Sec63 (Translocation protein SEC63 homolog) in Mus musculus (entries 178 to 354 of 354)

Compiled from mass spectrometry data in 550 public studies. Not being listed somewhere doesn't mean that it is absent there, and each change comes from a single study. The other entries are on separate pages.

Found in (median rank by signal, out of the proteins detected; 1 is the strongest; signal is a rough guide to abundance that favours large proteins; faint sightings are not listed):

* heart left ventricle — rank 2100 of 5100 (2 studies, 2000 to 2200)
* late 1-cell embryo — rank 2100 of 5200 (2 studies, 1800 to 2500)
* alveolar macrophages — rank 1900 of 4000 (1 study)
* spleen — rank 2500 of 7000 (10 studies, middle half 1800 to 3200)
* posterior presomitic mesoderm — rank 2600 of 7400 (1 study)
* sciatic nerve — rank 2500 of 7000 (3 studies, 2500 to 3400)
* small intestine — rank 2300 of 6000 (2 studies, 2100 to 2500)
* splenic red pulp macrophages — rank 2400 of 6400 (1 study)
* Hoxb8-derived neutrophils — rank 1900 of 3900 (1 study)
* leukemia stem cells — rank 2400 of 6100 (2 studies, 2300 to 2500)
* 2-cell embryo — rank 1500 of 2200 (1 study)
* colon — rank 2100 of 4400 (8 studies, middle half 1900 to 2900)
* 1-cell embryo — rank 1600 of 2500 (1 study)
* embryonic cerebral cortex — rank 2500 of 6200 (2 studies, 2200 to 2800)
* nucleus pulposus — rank 2100 of 4300 (1 study)
* BMA3.1A7 cells — rank 2400 of 5500 (1 study)
* lung neutrophils — rank 2000 of 4000 (2 studies, 1600 to 2500)
* γδT17 cells — rank 2500 of 6100 (1 study)
* 3T3-L1 adipocytes — rank 1800 of 3000 (1 study)
* blood basophils — rank 2000 of 3700 (1 study)
* testis — rank 2500 of 5900 (7 studies, 960 to 5300)
* skin — rank 1700 of 2700 (3 studies, 1700 to 3200)
* mixed forebrain culture — rank 1900 of 3300 (1 study)
* subcutaneous white adipose tissue — rank 2800 of 7100 (2 studies, 2400 to 3200)
* epididymal white adipose tissue — rank 2500 of 5500 (4 studies, 2100 to 2700)
* forepaw — rank 2000 of 3500 (1 study)
* peritoneal exudate cells — rank 2400 of 4700 (1 study)
* retina — rank 2700 of 6100 (5 studies, 2100 to 5000)
* calvaria — rank 2300 of 4600 (1 study)
* prefrontal cortex — rank 2700 of 6200 (3 studies, 2000 to 3000)
* gastruloids — rank 2500 of 5000 (1 study)
* neuroblastoma tumor — rank 3200 of 8200 (2 studies, 2600 to 3700)
* bone marrow neutrophils — rank 2300 of 4100 (2 studies, 1900 to 2600)
* heart — rank 2400 of 4800 (11 studies, middle half 2000 to 2900)
* Pfa1 embryonic fibroblasts — rank 1800 of 2800 (1 study)
* muscle satellite cells — rank 1800 of 2700 (1 study)
* aorta — rank 2400 of 4800 (1 study)
* microglia — rank 2700 of 6000 (9 studies, middle half 2300 to 3200)
* pelvis — rank 2800 of 6100 (1 study)
* thoracic aorta — rank 3200 of 7900 (1 study)
* pancreatic cancer cells — rank 3000 of 7100 (1 study)
* astrocytes — rank 3000 of 6800 (2 studies, 2000 to 3900)
* embryonic stem cells — rank 2600 of 5000 (21 studies, middle half 1900 to 2800)
* soleus muscle — rank 2500 of 4800 (3 studies, 2400 to 2900)
* cortico-hippocampal neurons — rank 2300 of 4000 (1 study)
* small cell lung cancer cells — rank 2800 of 5700 (1 study)
* tendon — rank 2200 of 3600 (1 study)
* thalamus — rank 3400 of 8800 (1 study)
* cerebellum — rank 2900 of 6300 (6 studies, 1700 to 4300)
* Hepa 1-6 cells — rank 2900 of 6100 (2 studies, 2800 to 3000)
* peritoneal mast cells — rank 2500 of 4700 (1 study)
* activated splenocytes — rank 2600 of 5000 (1 study)
* hippocampus — rank 3100 of 6600 (14 studies, middle half 2700 to 3400)
* bone marrow monocytes — rank 2400 of 4100 (1 study)
* back skin — rank 2300 of 3600 (1 study)
* blastocyst — rank 2700 of 5100 (2 studies, 2600 to 2800)
* forearm bone — rank 3100 of 6400 (1 study)
* quadriceps muscle — rank 2500 of 4200 (2 studies, 1700 to 3300)
* cerebral cortex — rank 3200 of 6700 (8 studies, middle half 2600 to 3500)
* neural retina — rank 3100 of 6200 (2 studies, 2700 to 3500)
* right ventricle — rank 2800 of 4900 (3 studies, 2800 to 3500)
* primary neurons — rank 3800 of 9200 (1 study)
* brown adipose tissue — rank 2700 of 4700 (7 studies, 2200 to 3200)
* cortical GFP-negative cells — rank 2800 of 4700 (1 study)
* brain — rank 3300 of 6700 (19 studies, middle half 2700 to 3900)
* hypothalamus — rank 3300 of 6600 (2 studies, 2600 to 3900)
* femur — rank 3200 of 6200 (1 study)
* preCFU-E bone marrow progenitors — rank 2800 of 4400 (1 study)
* cecum — rank 2800 of 4200 (1 study)
* marginal zone B cells — rank 3100 of 4900 (1 study)
* splenic marginal zone B cells — rank 3100 of 4900 (1 study)
* skeletal muscle — rank 3300 of 5600 (4 studies, 2600 to 5100)
* neocortex — rank 3200 of 5100 (1 study)
* left atrium — rank 3300 of 5300 (2 studies, 3100 to 3500)
* right atrium — rank 3300 of 5500 (2 studies, 3000 to 3600)
* preMegE bone marrow progenitors — rank 2900 of 4200 (1 study)
* gastrocnemius muscle — rank 3100 of 4700 (2 studies, 2700 to 3500)
* left ventricle — rank 3300 of 4900 (3 studies, 2800 to 3400)
* cortex — rank 4100 of 6700 (1 study)
* blood myeloid cells — rank 3900 of 6000 (1 study)

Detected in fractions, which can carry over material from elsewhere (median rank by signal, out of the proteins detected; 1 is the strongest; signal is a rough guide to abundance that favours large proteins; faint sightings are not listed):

* placenta, extracellular vesicles — rank 200 of 1200 (1 study)
* embryonic fibroblasts, membranes — rank 440 of 3700 (1 study)
* primary hepatocytes, insoluble fraction — rank 350 of 2200 (1 study)
* B16-F10 cells, protein aggregates — rank 290 of 1400 (1 study)
* intestine, integral membranes — rank 350 of 1900 (1 study)
* neocortex, polysomes — rank 360 of 2000 (1 study)
* mesothelial cells, cytosol — rank 440 of 2600 (1 study)
* mesothelial cells, membranes — rank 670 of 6000 (1 study)
* primary myoblasts, cytoplasm — rank 610 of 3800 (1 study)
* GT1-7 cells, light organelle pellet — rank 600 of 3500 (1 study)
* liver, nuclear extract — rank 850 of 6500 (1 study)
* bone marrow, membranes — rank 990 of 8500 (1 study)
* liver, cytoplasm — rank 920 of 6600 (1 study)
* T-cell blasts, exosomes — rank 660 of 3100 (1 study)
* J774 macrophages, light membranes — rank 660 of 3100 (1 study)
* liver, mitochondria — rank 600 of 2400 (3 studies, 530 to 630)
* hepatic stellate cells, membranes — rank 790 of 3900 (1 study)
* small intestinal epithelial cells, membranes — rank 1000 of 6400 (1 study)
* intestinal organoids, mitochondria — rank 670 of 2700 (1 study)
* embryonic stem cells, chromatin — rank 1200 of 7900 (1 study)
* lung, extracellular vesicles — rank 710 of 2600 (1 study)
* T-cell blasts, T-cell immunological synaptosomes — rank 880 of 3300 (1 study)
* pluripotent stem cells, chromatin — rank 1300 of 5600 (1 study)
* heart, membranes — rank 1200 of 4900 (1 study)
* GT1-7 cells, mitochondria — rank 1000 of 3400 (1 study)
* pancreas, soluble fraction — rank 1200 of 4000 (1 study)
* cerebral cortex, synaptosomes — rank 1400 of 4800 (1 study)
* brain microvessels, microvascular fragments — rank 2000 of 9100 (1 study)
* C2C12 cells, cytoplasm — rank 1800 of 6900 (1 study)
* embryonic stem cells, nucleus — rank 1800 of 6700 (1 study)
* cerebral cortex, synaptoneurosomes — rank 2300 of 8600 (1 study)
* striatum, synaptosomes — rank 2200 of 7800 (1 study)

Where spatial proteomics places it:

* endoplasmic reticulum — cortical neurons, primary neurons, kidney, liver
* endoplasmic reticulum and golgi apparatus — E14TG2a cells

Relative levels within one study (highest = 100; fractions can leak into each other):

* liver 100, kidney 31, brain 17
* thymus 100, kidney 45, lung 31, spleen 25
* BV-2 cells 100, cultured microglia 92, microglia 49
* liver 100, kidney 43, brain 26
* liver 100, stomach 72, lung 63, small intestine 55, down to heart 26
* paw skin 100, dorsal root ganglion 76, sciatic nerve 51, dorsal spinal cord 26
* fractions of neural stem cells: nucleus 100, whole 69, cytosol 18
* fractions of 4T1 cells: 2800 g pellet 100, blebbisomes 52, large extracellular vesicles 22, motile vesicles 19, down to small extracellular vesicles 2

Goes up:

* LPS + IL-4 stimulation vs naive [primary B cells from mouse lymph nodes, activated in culture]: 1.8x (n=3)
* activated vs naive [primary B cells from mouse lymph nodes]: 1.7x (n=3)
* anti-CD40 + IL-4 (40 h) vs naive [B cells purified from lymph nodes of adult C57BL/6 mice]: 1.7x (n=3)
* anti-IgM (40 h) vs naive [B cells purified from lymph nodes of adult C57BL/6 mice]: 1.8x (n=3)
* anti-IgM + anti-CD40 (40 h) vs naive [B cells purified from lymph nodes of adult C57BL/6 mice]: 1.9x (n=3)
* anti-IgM + anti-CD40 + IL-4 (40 h) vs naive [B cells purified from lymph nodes of adult C57BL/6 mice]: 2.1x (n=3)
* anti-IgM + IL-4 (40 h) vs naive [B cells purified from lymph nodes of adult C57BL/6 mice]: 1.8x (n=3)
* Candida albicans infection (5 days) vs PBS injection [flow-sorted bone marrow neutrophils of adult mice]: 1.6x (n=3)
* sorafenib vs DMSO [C2C12 mouse myotubes]: 1.6x (n=3)
* CD3/CD28 activation for 24 h vs non-stimulated, empty vector [primary CD4+ T cells from mice transduced with an empty vector]: 1.6x (n=4)
* CD3/CD28 activation for 48 h vs non-stimulated, empty vector [primary CD4+ T cells from mice transduced with an empty vector]: 1.8x (n=4)
* wild-type C. rodentium-attached cells (6 dpi) vs uninfected [EpCAM+ colonic epithelial cells sorted from distal colon of C57BL/6 mice]: 1.6x (n=3)
* CRM12 C. rodentium-attached cells (6 dpi) vs uninfected [EpCAM+ colonic epithelial cells sorted from distal colon of C57BL/6 mice]: 1.6x (n=3)
* CYLD-deficient vs wild-type, day 3 of reprogramming [mouse embryonic fibroblasts and early iPSC colonies during reprogramming with Yamanaka factors]: 2.1x (n=3)
* CYLD-deficient vs wild-type, day 4 of reprogramming [mouse embryonic fibroblasts and early iPSC colonies during reprogramming with Yamanaka factors]: 1.5x (n=3)
* serum/LIF steady state vs 2iL ground state [mouse E14Tg2a embryonic stem cells]: 1.8x (n=3)
* epiblast-like stem cells (72 h) vs 2iL ground state [mouse E14Tg2a embryonic stem cells]: 1.7x (n=3)
* 2iL to serum/LIF for 3 days vs 2iL [mouse E14Tg2a embryonic stem cells]: 2.1x (n=3)
* 2iL to serum/LIF for 7 days vs 2iL [mouse E14Tg2a embryonic stem cells]: 1.9x (n=3)
* extracellular Kdo2-lipid A (1 ng/mL, 24 h) vs untreated [immortalized bone-marrow-derived macrophages from mice]: 5x (n=3)
* wild-type Citrobacter rodentium infection vs uninfected [intestinal epithelial cells isolated from the colon of mice]: 1.3x (n=2)
* DEN-induced tumor vs nontumor tissue of DEN-treated mice [mitochondria isolated from liver of adult C3H/HeJ mice]: 1.6x (n=9)
* bleomycin vs saline, in Vcan heterozygous mice [lung tissue of mice]: 1.5x (n=3)
* postnatal day 5 vs day 2 [oocytes isolated from mouse ovaries]: 1.6x (n=6)
* 24 h 2D culture of primary hepatocytes vs whole liver [primary hepatocytes isolated from liver of adult male C57BL/6NTac mice and 2D-cultured vs liver of adult male C57BL/6NTac mice]: 3x (n=8)
* zygotene vs leptotene spermatocytes [sorted male germ cells from mouse testis]: 2.5x (n=3)
* high-fat diet vs control diet [subcutaneous white adipose tissue of adult male C57BL/6 mice]: 2.2x (n=6)
* high-fat diet in low responders vs control diet [subcutaneous white adipose tissue of adult male C57BL/6 mice]: 2x (n=5)

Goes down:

* quizartinib (24 h) vs untreated [mouse Ba/F3 cells expressing FLT3-ITD with the insertion in the tyrosine kinase domain]: 1.6x (n=4)
* blastocyst vs full-grown oocyte [blastocysts from C57BL/6J female x PWK/PhJ male mice, cultured in vitro from 8-cell embryos vs full-grown oocytes of C57BL/6J female mice]: 2.6x (n=2)
* day 3 vs day 0 of reprogramming, wild-type [mouse embryonic fibroblasts and early iPSC colonies during reprogramming with Yamanaka factors]: 2.1x (n=3)
* day 3 vs day 0 of reprogramming, CYLD-deficient [mouse embryonic fibroblasts and early iPSC colonies during reprogramming with Yamanaka factors]: 1.6x (n=3)
* P0 vs E17 [neocortex lysate of CD-1 mice]: 4.6x (n=3)
* valinomycin vs vehicle [mouse NIH-3T3 fibroblasts]: 3.7x (n=3)

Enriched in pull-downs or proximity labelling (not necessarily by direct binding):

* TurboID-expressing cells vs untransduced cells, both with biotin and PBS [streptavidin pull-downs of biotinylated proteins from BV-2 mouse microglia expressing TurboID alone vs streptavidin pull-downs of biotinylated proteins from untransduced BV-2 mouse microglia]: quantified only in TurboID PBS (n=3)
* TurboID pull-down vs general negative control [TurboID streptavidin pull-downs from mouse embryonic fibroblast cells]: 2.1x (n=5)
* hydroxylamine-treated vs no-hydroxylamine control, untreated cells [acyl-biotin exchange pull-downs from immortalized mouse bone marrow-derived macrophages]: 2.6x (n=3)
* hydroxylamine-treated vs no-hydroxylamine control, LPS-stimulated cells [acyl-biotin exchange pull-downs from immortalized mouse bone marrow-derived macrophages]: 3.2x (n=3)

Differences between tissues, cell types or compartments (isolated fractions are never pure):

* MoVes vs small EVs [extracellular vesicles from mouse 4T1 breast cancer cells]: 8.7x higher (n=3)
* brain capillary fraction vs whole brain lysate [Mus musculus]: 4.4x higher (n=4)
* isolated brain endothelial cells vs full brain tissue [Mus musculus]: 5.3x higher (n=4)
* dorsal spinal cord vs dorsal root ganglia [Mus musculus]: 2.8x lower (n=6)
* kidney vs brain [Mus musculus]: 1.8x higher (n=2)
* kidney vs brain [Mus musculus]: 1.6x higher (n=2)
* kidney vs liver, ZT4 [Mus musculus nuclear extract]: 4.8x lower (n=3)
* kidney vs liver, ZT7 [Mus musculus nuclear extract]: 5.2x lower (n=3)
* liver vs brain [Mus musculus]: 5.9x higher (n=2)
* liver vs brain [Mus musculus]: 3.8x higher (n=2)
* lung vs liver, ZT7 [Mus musculus nuclear extract]: 5.8x lower (n=3)
* nucleus vs cytosol [mouse neural stem cells]: 4.8x higher (n=4)
* pDC vs cDC2 [Mus musculus]: 1.6x higher (n=4)
* TIS vs parental cell lysate [Mus musculus T-cell blasts]: 2.2x higher (n=3)
* exosomes vs parental cell lysate [Mus musculus T-cell blasts]: 5.1x higher (n=3)
* TIS vs parental cell lysate [Mus musculus T-cell blasts]: 5.7x higher (n=3)
* thymus vs spleen [Mus musculus]: 3.5x higher (n=3)